CNNM3 (Metal transporter CNNM3) in Homo sapiens [Q8NE01] (entries 1 to 218 of 437)

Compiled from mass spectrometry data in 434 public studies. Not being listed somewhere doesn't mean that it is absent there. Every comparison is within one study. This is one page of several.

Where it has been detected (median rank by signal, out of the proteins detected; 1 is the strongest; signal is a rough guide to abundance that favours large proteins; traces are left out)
- lymphoma cell lines: no. 1400 of 9100 (1 study)
- NT2-D1 cells: no. 1000 of 4800 (1 study)
- RCC4 cells: no. 1400 of 6300 (1 study)
- pancreatic neuroendocrine neoplasm: no. 1900 of 7000 (1 study)
- 1411H cells: no. 1100 of 2100 (1 study)
- PEO1 cells: no. 2000 of 6300 (1 study)
- medulloblastoma tumor: no. 2400 of 8300 (1 study)
- proximal tubular epithelial cells: no. 2200 of 6400 (1 study)
- T2 cells: no. 1900 of 4700 (1 study)
- D283 Med cells: no. 2700 of 9600 (1 study)
- Ewing sarcoma cells: no. 2400 of 7300 (1 study)
- retinal pigment epithelium: no. 2400 of 7100 (1 study)
- HEK293 Flp-In cells: no. 2700 of 8400 (1 study)
- Huh7 cells (Homo sapiens with MERS coronavirus): no. 2400 of 6900 (1 study)
- ARPE-19 cells: no. 2700 of 8300 (1 study)
- A549 cells (Homo sapiens with Simian adenovirus Y25 with Severe acute respiratory syndrome coronavirus 2): no. 2400 of 6400 (1 study)
- 293T cells (Homo sapiens with Severe acute respiratory syndrome coronavirus 2): no. 2600 of 7600 (1 study)
- MDA-MB-468 cells: no. 2800 of 8800 (2 studies, 2500 to 3000)
- Huh7 cells (Homo sapiens with SARS coronavirus): no. 2400 of 6500 (1 study)
- pancreas: no. 2400 of 6200 (3 studies, 1400 to 2600)
- 1321N1 cells: no. 3200 of 11000 (1 study)
- 293T cells: no. 2300 of 5400 (2 studies, 2000 to 2500)
- Huh7 cells (Homo sapiens with Severe acute respiratory syndrome coronavirus 2): no. 2800 of 7600 (1 study)
- iPSC-derived cardiomyocytes: no. 3400 of 11000 (1 study)
- medulloblastoma: no. 2900 of 7700 (2 studies, 2400 to 3400)
- LS180 cells: no. 3400 of 11000 (1 study)
- TT cells: no. 3000 of 8100 (1 study)
- SW1463 cells: no. 3100 of 8600 (1 study)
- intestine: no. 1700 of 2600 (1 study)
- breast tumor: no. 2800 of 6700 (1 study)
- VCaP cells: no. 2900 of 7100 (1 study)
- SK-MEL-28 cells: no. 3600 of 11000 (1 study)
- LM2 cells: no. 3000 of 7400 (1 study)
- granulosa cells: no. 2700 of 5700 (1 study)
- T-REx-293 cells: no. 3300 of 8900 (1 study)
- Caco-2 cells: no. 2800 of 6300 (2 studies)
- AsPC-1 cells: no. 2900 of 6700 (1 study)
- iPSC-derived neural cells: no. 3200 of 8300 (1 study)
- pancreatic tumor: no. 3100 of 7600 (1 study)
- Merkel cell carcinoma xenograft tumor (Homo sapiens with Mus musculus): no. 3700 of 11000 (1 study)
- pancreatic islets: no. 2700 of 5800 (2 studies, 2600 to 2900)
- LNCaP AI cells: no. 3000 of 6700 (1 study)
- NALM-6 cells: no. 3300 of 8100 (1 study)
- cancer cell lines: no. 2900 of 6600 (1 study)
- A673 cells: no. 2900 of 6300 (1 study)
- Caco-2 cells (Homo sapiens with Severe acute respiratory syndrome coronavirus 2): no. 2800 of 5900 (2 studies, 2700 to 2900)
- kidney tubulointerstitium: no. 3000 of 6800 (1 study)
- HepAD38 cells: no. 2400 of 4400 (1 study)
- HepG2 cells: no. 3100 of 7000 (16 studies, middle half 2900 to 3700)
- CaOV3 cells: no. 2600 of 5000 (1 study)
- induced hepatocytes: no. 2900 of 5900 (1 study)
- colon mucosa: no. 2600 of 4900 (1 study)
- Flp-In T-REx 293 cells: no. 3400 of 8300 (1 study)
- GSC456 glioblastoma stem cells: no. 3100 of 7000 (1 study)
- Calu-3 cells: no. 3200 of 7400 (1 study)
- adrenal gland: no. 3100 of 6900 (2 studies, 2500 to 3800)
- T47D cells: no. 3100 of 6900 (1 study)
- MAST109 cells: no. 3600 of 8700 (1 study)
- CD4+ T cells: no. 3400 of 7700 (2 studies, 2500 to 4200)
- SW480 and SW620 cells: no. 2300 of 3700 (1 study)
- AMO-1 cells: no. 2800 of 5300 (1 study)
- Ishikawa cells: no. 3200 of 6800 (1 study)
- OV231 cells: no. 3300 of 7200 (1 study)
- Calu-3 cells (Homo sapiens with Severe acute respiratory syndrome coronavirus 2): no. 3300 of 7400 (1 study)
- mesangial cells: no. 3200 of 6800 (1 study)
- KCNR cells: no. 3700 of 8700 (1 study)
- Mast97 cells: no. 3700 of 8700 (1 study)
- testis: no. 3000 of 5700 (1 study)
- COR-L24 cells: no. 3600 of 8500 (1 study)
- IMR-90 cells: no. 3600 of 8500 (1 study)
- BT-20 cells: no. 3600 of 8100 (1 study)
- SH-SY5Y cells: no. 3700 of 8400 (9 studies, middle half 3500 to 4700)
- melanoma: no. 3400 of 7300 (1 study)
- iPSC-derived cardioids: no. 2700 of 4600 (1 study)
- NCI-H2030 cells: no. 3200 of 6200 (1 study)
- MCF-7 cells: no. 3400 of 7200 (13 studies, middle half 2900 to 4100)
- KYSE-270 cells: no. 3700 of 8300 (1 study)
- PNT1A cells: no. 3000 of 5300 (1 study)
- exocrine pancreas: no. 3400 of 6700 (1 study)
- Kasumi-1 cells: no. 2800 of 4500 (1 study)
- HEK293 cells: no. 3500 of 7100 (26 studies, middle half 2700 to 4400)
- HL-60 cells: no. 3100 of 5500 (2 studies, 2500 to 3700)
- A549-hACE2 cells: no. 3400 of 6700 (1 study)
- synovial membrane: no. 3500 of 7000 (1 study)
- LX-2 cells: no. 3500 of 7300 (2 studies, 3400 to 3700)
- liver: no. 3000 of 5300 (5 studies, 2900 to 4600)
- patient-derived tumoroids: no. 3400 of 6600 (1 study)
- pheochromocytoma cells: no. 2500 of 3600 (1 study)
- jejunal enteroids: no. 3400 of 6700 (1 study)
- GP2d cells: no. 3300 of 6200 (1 study)
- A549-hACE2 cells (Homo sapiens with Severe acute respiratory syndrome coronavirus 2): no. 3400 of 6700 (1 study)
- OECM-1 cells: no. 3400 of 6700 (1 study)
- jejunal mucosa: no. 3400 of 6400 (1 study)
- white matter: no. 3500 of 6900 (1 study)
- SaOS-2 cells: no. 3100 of 5400 (2 studies, 2300 to 3800)
- LPS141 cells: no. 3400 of 6600 (1 study)
- OVCAR-8 cells: no. 3400 of 6600 (1 study)
- MDA-MB-231 cells: no. 3400 of 6600 (9 studies, middle half 3300 to 4300)
- exocrine pancreas parenchyma: no. 3300 of 5900 (1 study)
- jejunal enterocytes: no. 3300 of 6200 (1 study)
- CD4+ CAR-T cells: no. 3000 of 5100 (1 study)
- U2OS cells: no. 3700 of 7500 (8 studies, middle half 1800 to 4200)
- N/TERT-1 keratinocytes: no. 3500 of 6900 (1 study)
- pancreatic stroma: no. 3100 of 5300 (1 study)
- SW480 cells: no. 3600 of 6900 (7 studies, 2200 to 4500)
- colon goblet cells: no. 3600 of 6800 (1 study)
- SU.86.86 cells: no. 3900 of 7900 (1 study)
- induced pluripotent stem cells: no. 3900 of 7800 (12 studies, middle half 3200 to 4400)
- T cells: no. 3000 of 4800 (2 studies, 2900 to 3200)
- HMy2.C1R cells: no. 3900 of 7700 (1 study)
- colon organoids: no. 3800 of 7500 (1 study)
- prefrontal cortex: no. 4100 of 8500 (1 study)
- H4 cells: no. 3200 of 5100 (1 study)
- peripheral blood mononuclear cells: no. 3300 of 5500 (2 studies, 2700 to 3900)
- differentiated neural progenitor cells: no. 3400 of 5900 (1 study)
- HLE-B3 cells: no. 3000 of 4600 (1 study)
- A375 cells: no. 3500 of 6200 (3 studies, 2300 to 6100)
- hepatocytes: no. 3200 of 5200 (2 studies, 3200 to 3300)
- temporal artery: no. 2900 of 4200 (1 study)
- transplanted colon organoids: no. 3100 of 4700 (1 study)
- MEL202 R625G-DEG cells: no. 4000 of 7900 (1 study)
- craniopharyngioma: no. 3300 of 5300 (1 study)
- cervical squamous cell carcinoma cells: no. 3600 of 6300 (1 study)
- NCI-H1568 cells: no. 3800 of 7200 (1 study)
- enteroids: no. 3600 of 6300 (1 study)
- intestinal epithelial cell monolayers: no. 3400 of 5500 (1 study)
- CD8+ CAR-T cells: no. 3600 of 6400 (1 study)
- HT-29 cells: no. 4200 of 8300 (4 studies, 3700 to 4600)
- HEK293T cells: no. 3800 of 7100 (19 studies, middle half 3100 to 4300)
- fibroblasts: no. 4000 of 7600 (1 study)
- Huh7 cells: no. 4000 of 7500 (8 studies, middle half 2600 to 4500)
- MCF7 and T47D cells: no. 4000 of 7400 (1 study)
- 1BR3-hTERT cells: no. 4000 of 7400 (1 study)
- umbilical vein endothelial cells: no. 3800 of 6500 (1 study)
- A431 cells: no. 4200 of 8000 (2 studies)
- SK-MEL-2 cells: no. 3800 of 6600 (1 study)
- BLM cells: no. 4200 of 7700 (1 study)
- GAMG cells: no. 4000 of 7000 (2 studies, 3900 to 4000)
- SK-N-BE(2) cells: no. 4100 of 7600 (1 study)
- DLD-1 cells: no. 4200 of 7800 (4 studies, 1500 to 5100)
- MOLT-4 cells: no. 3500 of 5600 (2 studies, 3000 to 4100)
- iPSC-derived retinal pigment epithelium: no. 4100 of 7600 (1 study)
- NCI-H660 cells: no. 4600 of 9500 (1 study)
- iPSC-derived astrocytes: no. 3700 of 6000 (2 studies, 3500 to 3900)
- Jurkat cells: no. 4100 of 7500 (9 studies, middle half 3700 to 4200)
- liver spheroids: no. 3700 of 5900 (1 study)
- SKOV3-IP1 cells: no. 3800 of 6300 (1 study)
- PANC-1 cells: no. 4400 of 8200 (2 studies, 3500 to 5300)
- LS1034 cells: no. 4300 of 7900 (1 study)
- cultured cancer cells: no. 4400 of 8300 (1 study)
- LNCaP cells: no. 4600 of 8800 (1 study)
- MIA PaCa-2 cells: no. 4000 of 6900 (4 studies, 2800 to 4700)
- Ramos cells: no. 3900 of 6600 (1 study)
- induced neurons: no. 4300 of 7600 (3 studies, 3900 to 4800)
- RKO cells: no. 4200 of 7200 (2 studies, 3900 to 4400)
- NCI-H929 cells: no. 4500 of 8500 (1 study)
- iPSC-derived neurons: no. 4400 of 8100 (3 studies, 3100 to 5600)
- MEG-01 cells: no. 4200 of 7300 (2 studies, 3500 to 4900)
- OE33 cells: no. 3600 of 5500 (1 study)
- iPSC-derived neuronal cells: no. 4300 of 7600 (1 study)
- Hep3B2.1-7 cells: no. 4000 of 6600 (1 study)
- NCI-H1975 cells: no. 4400 of 7900 (1 study)
- OCI-Ly1 cells: no. 4400 of 7900 (1 study)
- NCI-H292 cells: no. 3800 of 6000 (1 study)
- KM12C cells: no. 4100 of 6800 (1 study)
- stem cell-derived cerebral organoids: no. 3700 of 5600 (1 study)
- K562 cells: no. 4300 of 7400 (8 studies, middle half 3700 to 4900)
- trophectoderm-like cells: no. 4700 of 8600 (1 study)
- placenta barrier model: no. 4300 of 7200 (1 study)
- KBM-7 cells: no. 4400 of 7500 (1 study)
- embryonic stem cells: no. 4600 of 8100 (4 studies, 2200 to 6200)
- iPSC-derived microglia: no. 4200 of 6700 (2 studies, 3700 to 4700)
- MOLM-13 cells: no. 4100 of 6600 (2 studies, 2600 to 5600)
- valve interstitial cells: no. 4400 of 7600 (1 study)
- 22Rv1 cells: no. 4400 of 7300 (1 study)
- DAOY cells: no. 4300 of 7000 (1 study)
- JJN-3 cells: no. 4700 of 8400 (1 study)
- U937 cells: no. 4200 of 6800 (2 studies, 4200 to 4300)
- LS174T cells: no. 4000 of 6000 (1 study)
- HAP1 cells: no. 4300 of 7100 (7 studies, 2200 to 4700)
- DKFZ-BT66 cells: no. 3900 of 5700 (1 study)
- HCT-15 cells: no. 4000 of 5900 (2 studies, 3600 to 4400)
- SW1990 cells: no. 4400 of 7000 (1 study)
- prostate cancer organoids: no. 4400 of 7100 (1 study)
- PC-3 cells: no. 4600 of 7600 (3 studies, 3400 to 5100)
- lung adenocarcinoma cells: no. 4400 of 7100 (2 studies, 3000 to 5800)
- SUM159PT cells: no. 4400 of 7200 (1 study)
- iPSC-derived cardiac cells: no. 4300 of 6800 (1 study)
- SW620 cells: no. 4500 of 7300 (2 studies, 4400 to 4600)
- lung: no. 5200 of 9800 (2 studies, 4400 to 6100)
- OVCAR-3 cells: no. 4900 of 8700 (2 studies, 3100 to 6700)
- HCT116 cells: no. 4300 of 6700 (13 studies, middle half 3700 to 4700)
- H441 cells: no. 4700 of 7700 (2 studies, 4500 to 4800)
- ovarian tumor: no. 4800 of 8100 (2 studies, 4400 to 5100)
- organotypic epidermis: no. 4400 of 6700 (1 study)
- brain: no. 4200 of 6300 (1 study)
- MelJuSo cells: no. 4400 of 6700 (1 study)
- OV81.2 cells: no. 4500 of 7200 (1 study)
- gastric cancer cell lines: no. 4700 of 7500 (1 study)
- H1299 cells: no. 4700 of 7500 (2 studies, 4500 to 4800)
- KM12 cells: no. 4400 of 6700 (1 study)
- hippocampal graft (Homo sapiens with Mus musculus): no. 4800 of 7600 (1 study)
- A549 cells (Homo sapiens with Influenza A virus): no. 5100 of 8800 (2 studies, 4400 to 5800)
- embryoid bodies: no. 5400 of 9500 (1 study)
- kidney tubular epithelial cells: no. 5300 of 9200 (1 study)
- colorectal cancer organoids: no. 4300 of 6200 (1 study)
- K029A cells: no. 4500 of 6600 (1 study)
- BT-549 cells: no. 4700 of 7200 (2 studies, 4200 to 5200)
- thoracic aorta: no. 4600 of 6800 (1 study)
- cancer-associated fibroblasts: no. 4500 of 6700 (2 studies, 4200 to 4800)
- HFFF-TERT fibroblasts (Homo sapiens with Human betaherpesvirus 5): no. 4900 of 7800 (1 study)
- cerebral organoids: no. 4900 of 7700 (2 studies, 4500 to 5300)
- H460 cells: no. 4500 of 6500 (1 study)
- MV4-11 cells: no. 4800 of 7400 (3 studies, 4300 to 5600)
- articular chondrocytes: no. 4800 of 7200 (1 study)
- prostate cancer cells: no. 5500 of 9600 (1 study)
- A549 cells: no. 4900 of 7500 (10 studies, middle half 4200 to 5200)
- iPSC-derived midbrain progenitor cells: no. 4600 of 6700 (1 study)